Mus musculus Fmn1 – Formin-1

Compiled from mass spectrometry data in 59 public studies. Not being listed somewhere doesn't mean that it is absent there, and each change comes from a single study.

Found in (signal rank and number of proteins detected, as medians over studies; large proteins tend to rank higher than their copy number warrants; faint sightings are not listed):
* renal proximal tubule cells; rank 120 of 2000 (1 study)
* kidney glomerulus; rank 920 of 8800 (1 study)
* podocytes; rank 1500 of 7400 (1 study)
* lung fibroblasts; rank 1800 of 7100 (1 study)
* fibroblasts; rank 2000 of 7900 (1 study)
* bone marrow-derived macrophages; rank 2300 of 7800 (3 studies, 2000 to 5400)
* CLU177 cells; rank 1900 of 4100 (1 study)
* retina; rank 2500 of 5900 (2 studies, 1200 to 3800)
* kidney tubules; rank 2800 of 6600 (1 study)
* pericytes; rank 2800 of 5000 (1 study)
* embryonic fibroblasts; rank 3500 of 6800 (11 studies, middle half 2900 to 4300)
* colon epithelial cells; rank 3800 of 7700 (1 study)
* nucleus pulposus; rank 3000 of 4300 (1 study)
* cultured microglia; rank 3900 of 7000 (1 study)
* hippocampus; rank 3900 of 6800 (2 studies, 3200 to 4600)
* pancreatic cancer cells; rank 4100 of 7100 (1 study)
* kidney; rank 5100 of 11000 (1 study)
* cerebral cortex; rank 4200 of 6500 (2 studies, 3900 to 4500)
* liver sinusoidal endothelial cells; rank 4200 of 6500 (1 study)
* brain; rank 5100 of 9400 (3 studies, 2400 to 6200)
* CD8+ T cells; rank 4700 of 7700 (1 study)
* BV-2 cells; rank 4200 of 6200 (3 studies, 3500 to 4300)
* RAW264.7 cells; rank 4300 of 6200 (1 study)
* liver; rank 5700 of 11000 (1 study)
* glomeruli; rank 5500 of 9700 (1 study)
* colon; rank 5200 of 8800 (1 study)
* C2C12 cells; rank 5000 of 7200 (1 study)
* IMG microglial cells; rank 5700 of 8300 (1 study)
* hepatoma cells; rank 5900 of 8600 (1 study)

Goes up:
* CYLD-deficient vs wild-type, day 3 of reprogramming — mouse embryonic fibroblasts and early iPSC colonies during reprogramming with Yamanaka factors — 1.6× (n=3)
* Clpp knockout plus Lonp1 knockdown vs control — immortalized mouse embryonic fibroblasts — 1.9× (n=3)
* medium from Atg7 knockout adipocytes vs medium from wild type adipocytes, both on high-fat diet — medium conditioned for 24 h by gonadal white adipose tissue adipocytes from high-fat-diet-fed mice — 1.6× (n=4)
* ischemia-reperfusion injury vs sham, both on control diet — kidney of male mice — 1.8× (n=3)
* ethanol vs untreated, in Bbs4 knockout cells — mouse kidney medullary (KM) cells — quantified only in Bbs4 KO EtOH (n=3)
* Slc33a1 knockout with empty vector vs Slc33a1 cDNA add-back — Slc33a1 knockout KPK mouse lung cancer cells — 1.8× (n=3)
* 450 mOsm/l medium vs 350 mOsm/l control, both at 37 °C — quiescent primary lung fibroblasts from mice, grown to confluence in culture — 1.4× (n=2)
* tirapazamine-resistant subline (kept in 5 µM tirapazamine) vs parental line — mouse MH22a hepatoma cells — 1.6× (n=3)
* early diplotene vs late pachytene spermatocytes — sorted male germ cells from mouse testis — 2.3× (n=3)

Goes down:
* wild-type C. rodentium-attached cells (6 dpi) vs uninfected — EpCAM+ colonic epithelial cells sorted from distal colon of C57BL/6 mice — 1.5× (n=3)
* CRM12 C. rodentium-attached cells (6 dpi) vs uninfected — EpCAM+ colonic epithelial cells sorted from distal colon of C57BL/6 mice — 1.6× (n=3)
* day 3 vs day 0 of reprogramming, wild-type — mouse embryonic fibroblasts and early iPSC colonies during reprogramming with Yamanaka factors — 1.5× (n=3)
* day 21 vs day 7 of osteogenic differentiation — matrix vesicles isolated from extracellular matrix of MC3T3-E1 mouse osteoblast cultures — 4.5× (n=3)
* Ndufs4 knockout vs non-targeting control — allograft tumors of mouse melanoma cells grown in C57BL/6 mice — 1.6× (n=4)
* round spermatids vs late diplotene spermatocytes — sorted male germ cells from mouse testis — 2.7× (n=3)
* zygotene vs leptotene spermatocytes — sorted male germ cells from mouse testis — 1.6× (n=3)

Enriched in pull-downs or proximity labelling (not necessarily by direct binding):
* BirA*-Roquin-1 pull-down vs BirA* alone — streptavidin pull-downs of BirA*-fusion proximity labeling in mouse embryonic fibroblasts (MEFs) — 4.1× (n=4)
* BirA*-p130Cas proximity labelling vs BirA* alone — streptavidin pull-downs of biotinylated proteins from mouse im-PSC-C2 pancreatic fibroblasts — quantified only in p130Cas bait (n=3)

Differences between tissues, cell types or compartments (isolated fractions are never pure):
* kidney vs brain — Mus musculus — 1.6× higher (n=2)

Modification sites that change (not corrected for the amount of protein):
* S1017 phosphorylation (Q05860): HBSS starvation (1 h) vs fed DMEM, in ULK1-re-expressing cells — ULK1/ULK2 double knockout mouse embryonic fibroblasts — 1.8× higher (n=5)
* S1017 phosphorylation (Q05860): human ULK1 re-expression vs vector control, both starved in HBSS — ULK1/ULK2 double knockout mouse embryonic fibroblasts — 19× higher (n=5)
* S1451 phosphorylation (Q05860): 32 °C vs 37 °C, both in 350 mOsm/l medium — quiescent primary lung fibroblasts from mice, grown to confluence in culture — 2.2× lower (n=2)
* S588 phosphorylation (Q05860): 32 °C vs 37 °C, both in 350 mOsm/l medium — quiescent primary lung fibroblasts from mice, grown to confluence in culture — 2.8× higher (n=2)
* S797 phosphorylation (Q05860): 450 mOsm/l medium vs 350 mOsm/l control, both at 37 °C — quiescent primary lung fibroblasts from mice, grown to confluence in culture — 1.5× lower (n=2)
* S837 phosphorylation (Q05860): HBSS starvation (1 h) vs fed DMEM, in ULK1-re-expressing cells — ULK1/ULK2 double knockout mouse embryonic fibroblasts — 2.1× higher (n=5)
* S837 phosphorylation (Q05860): human ULK1 re-expression vs vector control, both starved in HBSS — ULK1/ULK2 double knockout mouse embryonic fibroblasts — 4.4× higher (n=5)
* S842 phosphorylation (Q05860): 450 mOsm/l medium vs 350 mOsm/l control, both at 37 °C — quiescent primary lung fibroblasts from mice, grown to confluence in culture — 1.5× higher (n=2)
* S842 phosphorylation (Q05860): day 3 vs day 1 after plating, wild-type Erk1 — mouse NIH3T3 cell clones stably expressing human Erk1 — 2× lower (n=3)
* S842 phosphorylation (Q05860): day 3 vs day 1 after plating, Erk1 R84H — mouse NIH3T3 cell clones stably expressing human Erk1 — 2.8× lower (n=3)
* S842 phosphorylation (Q05860): Fgfr2 lacking exon 18 overexpression vs GFP — mouse NMuMG mammary epithelial cells stably expressing the indicated construct — quantified only in GFP control (n=4)